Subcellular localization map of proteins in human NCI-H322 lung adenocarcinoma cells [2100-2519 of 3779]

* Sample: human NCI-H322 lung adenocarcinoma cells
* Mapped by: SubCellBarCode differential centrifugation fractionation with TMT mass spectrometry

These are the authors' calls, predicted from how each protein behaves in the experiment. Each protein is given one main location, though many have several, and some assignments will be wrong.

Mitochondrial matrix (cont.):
* NT5DC2 [Q9H857]	annotated in UniProt as cytoplasm
* NT5DC3 [Q86UY8]
* NUBPL [Q8TB37]
* NUDT6 [P53370]
* OAT [P04181]
* OSGEPL1 [Q9H4B0]
* OXCT1 [P55809]
* OXNAD1 [Q96HP4]
* OXSM [Q9NWU1]
* PC [P11498]
* PCCB [P05166]
* PCK2 [Q16822]
* PDK1 [Q15118]
* PDK2 [Q15119]
* PDP1 [Q9P0J1]
* PDP2 [Q9P2J9]
* PDPR [Q8NCN5]
* PDSS1 [Q5T2R2]
* PDSS2 [Q86YH6]
* PITRM1 [Q5JRX3]
* PKP4 [Q99569]	annotated in UniProt as cell junction and desmosome
* PLEKHA5 [Q9HAU0]	annotated in UniProt as cytoplasm
* PMPCA [Q10713]
* PMPCB [O75439]
* PNPT1 [Q8TCS8]
* POLDIP2 [Q9Y2S7]
* POLG [P54098]
* POLG2 [Q9UHN1]
* PPIF [P30405]
* PPP1R9B [Q96SB3]	annotated in UniProt as cytoplasm and cytoskeleton
* PPTC7 [Q8NI37]
* PRDX3 [P30048]
* PTGES2 [Q9H7Z7]	annotated in UniProt as Golgi and cytoplasm
* PYCR1 [P32322]
* PYCR2 [Q96C36]
* QRSL1 [Q9H0R6]
* RARS2 [Q5T160]
* RSAD1 [Q9HA92]
* RTN4IP1 [Q8WWV3]
* SHMT2 [P34897]
* SIPA1L1 [O43166]	annotated in UniProt as cytoplasm and cytoskeleton
* SPATA20 [Q8TB22]	annotated in UniProt as secreted
* SPRYD4 [Q8WW59]
* SSBP1 [Q04837]
* SUCLA2 [Q9P2R7]
* SUCLG1 [P53597]
* SUCLG2 [Q96I99]
* SUGCT [Q9HAC7]
* SUPV3L1 [Q8IYB8]
* TARS2 [Q9BW92]
* TBRG4 [Q969Z0]
* TFB2M [Q9H5Q4]
* THEM4 [Q5T1C6]
* THNSL1 [Q8IYQ7]
* TIMM10 [P62072]
* TRAP1 [Q12931]
* TRMT10C [Q7L0Y3]
* TRMT61B [Q9BVS5]
* TRMU [O75648]
* TSFM [P43897]
* TST [Q16762]
* TUFM [P49411]
* TXN2 [Q99757]
* TXNRD2 [Q9NNW7]
* UTRN [P46939]	annotated in UniProt as postsynaptic cell membrane and cytoplasm
* VWA8 [A3KMH1]
* WARS2 [Q9UGM6]
* XPNPEP3 [Q9NQH7]
* YARS2 [Q9Y2Z4]

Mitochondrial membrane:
* ABCB10 [Q9NRK6]
* ABCB7 [O75027]
* ABCB8 [Q9NUT2]
* ADCK1 [Q86TW2]
* AFG3L2 [Q9Y4W6]
* AGK [Q53H12]
* AGPAT5 [Q9NUQ2]
* AIFM1 [O95831]
* APOO [Q9BUR5]
* APOOL [Q6UXV4]
* ARMC1 [Q9NVT9]
* ARMC10 [Q8N2F6]
* ARMCX3 [Q9UH62]
* ATAD1 [Q8NBU5]
* ATAD3A [Q9NVI7]
* ATAD3B [Q5T9A4]
* BAK1 [Q16611]
* BCL2L13 [Q9BXK5]
* BCS1L [Q9Y276]
* BDH1 [Q02338]
* BNIP3 [Q12983]
* C3orf33 [Q6P1S2]	annotated in UniProt as membrane and secreted
* CBR4 [Q8N4T8]
* CCDC127 [Q96BQ5]
* CCDC51 [Q96ER9]
* CCDC90B [Q9GZT6]
* CCSAP [Q6IQ19]	annotated in UniProt as cytoplasm and cytoskeleton
* CEP128 [Q6ZU80]	annotated in UniProt as cytoplasm and cytoskeleton
* CEP152 [O94986]	annotated in UniProt as cytoplasm and cytoskeleton
* CEP57 [Q86XR8]	annotated in UniProt as nucleus and cytoplasm
* CEP70 [Q8NHQ1]	annotated in UniProt as cytoplasm and cytoskeleton
* CHCHD3 [Q9NX63]
* CHCHD6 [Q9BRQ6]
* CHDH [Q8NE62]
* CISD1 [Q9NZ45]
* COA1 [Q9GZY4]
* COA3 [Q9Y2R0]
* COMTD1 [Q86VU5]	annotated in UniProt as membrane
* COQ10B [Q9H8M1]
* COX10 [Q12887]
* COX11 [Q9Y6N1]
* COX14 [Q96I36]
* COX20 [Q5RI15]
* COX4I1 [P13073]
* COX5A [P20674]
* COX5B [P10606]
* COX6B1 [P14854]
* COX6C [P09669]
* COX7A2 [P14406]
* COX7A2L [O14548]
* CPT1A [P50416]
* CYB5R1 [Q9UHQ9]	annotated in UniProt as membrane
* CYC1 [P08574]
* CYP27C1 [Q4G0S4]
* DHODH [Q02127]
* DNAJA3 [Q96EY1]
* DNAJC11 [Q9NVH1]
* DNAJC19 [Q96DA6]
* DNAJC30 [Q96LL9]
* ECSIT [Q9BQ95]
* ETFDH [Q16134]
* EXD2 [Q9NVH0]
* EXOG [Q9Y2C4]
* FAM162A [Q96A26]
* FAM210A [Q96ND0]
* FAM210B [Q96KR6]
* FBXL4 [Q9UKA2]
* FIS1 [Q9Y3D6]
* FOXRED1 [Q96CU9]
* FUNDC1 [Q8IVP5]
* FUNDC2 [Q9BWH2]
* GDAP1 [Q8TB36]
* GHITM [Q9H3K2]
* GPAM [Q9HCL2]
* GPD2 [P43304]
* GTPBP8 [Q8N3Z3]
* HADHA [P40939]
* HADHB [P55084]
* HAX1 [O00165]
* HCCS [P53701]
* HSDL1 [Q3SXM5]
* HYLS1 [Q96M11]	annotated in UniProt as cytoplasm and cell projection
* IMMT [Q16891]
* LETM1 [O95202]
* LETMD1 [Q6P1Q0]
* MAOA [P21397]
* MAVS [Q7Z434]
* MCAT [Q8IVS2]
* MCL1 [Q07820]
* MCU [Q8NE86]
* MCUR1 [Q96AQ8]
* MFF [Q9GZY8]
* MFN1 [Q8IWA4]
* MFN2 [O95140]
* MGST3 [O14880]
* MICU1 [Q9BPX6]
* MICU2 [Q8IYU8]
* MIEF1 [L0R8F8]
* MPC2 [O95563]
* MPV17 [P39210]
* MRPL14 [Q6P1L8]
* MRS2 [Q9HD23]
* MT-CO1 [P00395]
* MT-CO2 [P00403]
* MT-CO3 [P00414]
* MT-ND1 [P03886]
* MT-ND2 [P03891]
* MT-ND3 [P03897]
* MT-ND5 [P03915]
* MTCH1 [Q9NZJ7]
* MTCH2 [Q9Y6C9]
* MTFP1 [Q9UDX5]
* MTFR1 [Q15390]
* MTFR1L [Q9H019]
* MTFR2 [Q6P444]
* MTPAP [Q9NVV4]
* MTX1 [Q13505]
* MTX2 [O75431]
* MTX3 [Q5HYI7]
* MUL1 [Q969V5]
* MYO19 [Q96H55]
* NDUFA10 [O95299]
* NDUFA11 [Q86Y39]
* NDUFA12 [Q9UI09]
* NDUFA13 [Q9P0J0]
* NDUFA2 [O43678]
* NDUFA4 [O00483]
* NDUFA5 [Q16718]
* NDUFA6 [P56556]
* NDUFA8 [P51970]
* NDUFA9 [Q16795]
* NDUFAF1 [Q9Y375]
* NDUFAF2 [Q8N183]
* NDUFAF3 [Q9BU61]
* NDUFAF4 [Q9P032]
* NDUFAF6 [Q330K2]
* NDUFB1 [O75438]
* NDUFB10 [O96000]
* NDUFB11 [Q9NX14]
* NDUFB3 [O43676]
* NDUFB4 [O95168]
* NDUFB5 [O43674]
* NDUFB6 [O95139]
* NDUFB7 [P17568]
* NDUFB8 [O95169]
* NDUFB9 [Q9Y6M9]
* NDUFC1 [O43677]
* NDUFC2 [O95298]
* NDUFS1 [P28331]
* NDUFS2 [O75306]
* NDUFS3 [O75489]
* NDUFS4 [O43181]
* NDUFS5 [O43920]
* NDUFS6 [O75380]
* NDUFS7 [O75251]
* NDUFS8 [O00217]
* NDUFV1 [P49821]
* NDUFV2 [P19404]
* NDUFV3 [P56181]
* NLRX1 [Q86UT6]
* NME3 [Q13232]
* NNT [Q13423]
* NT5C3A [Q9H0P0]	annotated in UniProt as cytoplasm and endoplasmic reticulum
* OCIAD1 [Q9NX40]	annotated in UniProt as endosome
* ODF2 [Q5BJF6]	annotated in UniProt as cytoplasm and cytoskeleton
* OMA1 [Q96E52]
* OPA1 [O60313]
* OXA1L [Q15070]
* PARS2 [Q7L3T8]
* PDF [Q9HBH1]
* PET117 [Q6UWS5]
* PGAM5 [Q96HS1]
* PGS1 [Q32NB8]
* PHB2 [Q99623]
* PISD [Q9UG56]
* PLGRKT [Q9HBL7]	annotated in UniProt as cell membrane
* PNPLA8 [Q9NP80]
* POC1B [Q8TC44]	annotated in UniProt as cytoplasm and cytoskeleton
* POC5 [Q8NA72]	annotated in UniProt as cytoplasm and cytoskeleton
* PPOX [P50336]
* PRODH [O43272]
* RDH13 [Q8NBN7]
* RHOC [P08134]	annotated in UniProt as cell membrane and cleavage furrow
* RHOT1 [Q8IXI2]
* RHOT2 [Q8IXI1]
* RMDN3 [Q96TC7]
* RMND1 [Q9NWS8]
* ROMO1 [P60602]
* SAMM50 [Q9Y512]
* SCO1 [O75880]
* SCO2 [O43819]
* SDHA [P31040]
* SDHB [P21912]
* SDR39U1 [Q9NRG7]
* SERAC1 [Q96JX3]
* SFXN1 [Q9H9B4]
* SFXN3 [Q9BWM7]
* SFXN4 [Q6P4A7]
* SFXN5 [Q8TD22]
* SIRT3 [Q9NTG7]
* SLC25A1 [P53007]
* SLC25A10 [Q9UBX3]
* SLC25A11 [Q02978]
* SLC25A12 [O75746]
* SLC25A13 [Q9UJS0]
* SLC25A15 [Q9Y619]
* SLC25A19 [Q9HC21]
* SLC25A20 [O43772]
* SLC25A21 [Q9BQT8]
* SLC25A22 [Q9H936]
* SLC25A24 [Q6NUK1]
* SLC25A25 [Q6KCM7]
* SLC25A29 [Q8N8R3]
* SLC25A3 [Q00325]
* SLC25A30 [Q5SVS4]
* SLC25A35 [Q3KQZ1]
* SLC25A4 [P12235]
* SLC25A40 [Q8TBP6]
* SLC25A44 [Q96H78]
* SLC25A46 [Q96AG3]
* SLC25A5 [P05141]
* SLC25A6 [P12236]
* SLC30A9 [Q6PML9]
* SMIM12 [Q96EX1]	annotated in UniProt as membrane
* SPG7 [Q9UQ90]
* STOML2 [Q9UJZ1]
* SURF1 [Q15526]
* TAMM41 [Q96BW9]
* TCAIM [Q8N3R3]
* TFAM [Q00059]
* TIMM17A [Q99595]
* TIMM17B [O60830]
* TIMM21 [Q9BVV7]
* TIMM22 [Q9Y584]
* TIMM44 [O43615]
* TIMM50 [Q3ZCQ8]
* TIMMDC1 [Q9NPL8]
* TMEM11 [P17152]
* TMEM126A [Q9H061]
* TMEM126B [Q8IUX1]
* TMEM143 [Q96AN5]	annotated in UniProt as membrane
* TMEM160 [Q9NX00]
* TMEM177 [Q53S58]
* TMEM65 [Q6PI78]
* TMEM70 [Q9BUB7]
* TMLHE [Q9NVH6]
* TOMM20 [Q15388]
* TOMM22 [Q9NS69]
* TOMM40 [O96008]
* TOMM5 [Q8N4H5]
* TOMM7 [Q9P0U1]
* TRABD [Q9H4I3]
* TRMT2B [Q96GJ1]
* TSPO [P30536]
* UQCC1 [Q9NVA1]
* UQCRB [P14927]
* UQCRC1 [P31930]
* UQCRC2 [P22695]
* UQCRFS1 [P47985]
* UQCRH [P07919]
* UQCRQ [O14949]
* USP30 [Q70CQ3]
* VDAC1 [P21796]
* VDAC2 [P45880]
* VDAC3 [Q9Y277]
* YME1L1 [Q96TA2]

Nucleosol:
* ABCF2 [Q9UG63]
* ACTN4 [O43707]
* ADD3 [Q9UEY8]	annotated in UniProt as cytoplasm and cytoskeleton
* AFF4 [Q9UHB7]
* AGGF1 [Q8N302]	annotated in UniProt as cytoplasm and secreted
* AGR2 [O95994]	annotated in UniProt as secreted and endoplasmic reticulum
* AHNAK [Q09666]
* AHNAK2 [Q8IVF2]
* AK2 [P54819]	annotated in UniProt as mitochondrion
* ALKBH5 [Q6P6C2]
* AMBRA1 [Q9C0C7]
* ANGEL2 [Q5VTE6]
* ANK3 [Q12955]	annotated in UniProt as cytoplasm and cytoskeleton
* ANLN [Q9NQW6]
* ANXA2 [P07355]	annotated in UniProt as secreted and extracellular space
* APC [P25054]	annotated in UniProt as cell junction and adherens junction
* ARGLU1 [Q9NWB6]
* ARID1A [O14497]
* ARID1B [Q8NFD5]
* ARID3A [Q99856]
* ARID3B [Q8IVW6]
* ARID4B [Q4LE39]
* ARID5B [Q14865]
* ARSA [P15289]	annotated in UniProt as endoplasmic reticulum and lysosome
* ARSB [P15848]	annotated in UniProt as lysosome and cell surface
* ASB7 [Q9H672]
* ASH2L [Q9UBL3]
* ATF1 [P18846]
* ATF7IP [Q6VMQ6]
* ATM [Q13315]
* ATR [Q13535]
* ATXN1 [P54253]
* ATXN2L [Q8WWM7]
* AUTS2 [Q8WXX7]
* BAG4 [O95429]	annotated in UniProt as cytoplasm
* BCL9 [O00512]
* BOD1L1 [Q8NFC6]
* BRD2 [P25440]
* BRD3 [Q15059]
* BRD4 [O60885]
* BTAF1 [O14981]
* BTD [P43251]	annotated in UniProt as secreted and extracellular space
* C16orf87 [Q6PH81]
* C1orf174 [Q8IYL3]
* C2orf49 [Q9BVC5]
* C9orf85 [Q96MD7]
* CALR [P27797]	annotated in UniProt as endoplasmic reticulum and cytoplasm
* CALU [O43852]	annotated in UniProt as endoplasmic reticulum and Golgi
* CBX3 [Q13185]
* CCAR1 [Q8IX12]	annotated in UniProt as cytoplasm and perinuclear region
* CCAR2 [Q8N163]
* CCDC117 [Q8IWD4]
* CCDC82 [Q8N4S0]
* CCNE2 [O96020]
* CCNH [P51946]
* CCNK [O75909]
* CCNL1 [Q9UK58]
* CCNL2 [Q96S94]
* CCNT1 [O60563]
* CCNT2 [O60583]
* CDC73 [Q6P1J9]
* CDK10 [Q15131]	annotated in UniProt as cytoplasm and cytoskeleton
* CDK11A [Q9UQ88]
* CDK11B [P21127]
* CDK12 [Q9NYV4]
* CDK7 [P50613]
* CDK9 [P50750]
* CDKN2AIP [Q9NXV6]
* CDT1 [Q9H211]
* CGGBP1 [Q9UFW8]
* CHCHD2 [Q9Y6H1]
* CHD8 [Q9HCK8]
* CHD9 [Q3L8U1]
* CHTF18 [Q8WVB6]
* CIC [Q96RK0]
* CIR1 [Q86X95]
* CLSPN [Q9HAW4]
* CMTR1 [Q8N1G2]
* CNOT2 [Q9NZN8]
* CNPY2 [Q9Y2B0]	annotated in UniProt as endoplasmic reticulum
* CNPY3 [Q9BT09]	annotated in UniProt as endoplasmic reticulum
* CNPY4 [Q8N129]	annotated in UniProt as secreted
* COA5 [Q86WW8]
* COA6 [Q5JTJ3]	annotated in UniProt as mitochondrion
* COA7 [Q96BR5]	annotated in UniProt as mitochondrion